== Spermidine/putrescine ABC transporter-periplasmic subunit (spuE), Pseudomonas putida [Q88CK0] ==

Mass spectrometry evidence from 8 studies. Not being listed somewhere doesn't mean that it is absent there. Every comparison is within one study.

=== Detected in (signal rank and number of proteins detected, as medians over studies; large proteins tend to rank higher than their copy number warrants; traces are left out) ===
* cultured cells	rank 520 of 2100 (8 studies, middle half 420 to 670)

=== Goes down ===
* p-coumarate added to D-alanine and L-malate vs D-alanine and L-malate alone [engineered Pseudomonas putida KT2440 strain grown in M9 minimal medium]: 1.8× (n=3)
* isoprenol vs no isoprenol [Pseudomonas putida KT2440 strain HGL0638 cultured in M9 glucose medium]: 1.5× (n=3)